# Arabidopsis thaliana DNA-directed RNA polymerase subunit beta, putative (DUF630 and DUF632) (At4g35240)

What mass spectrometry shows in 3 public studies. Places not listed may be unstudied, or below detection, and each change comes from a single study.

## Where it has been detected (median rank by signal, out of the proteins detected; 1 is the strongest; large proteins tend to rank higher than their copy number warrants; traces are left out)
seedling | no. 3500 of 5800 (1 study)
seed | no. 4800 of 7800 (1 study)
whole plant | no. 7000 of 10000 (1 study)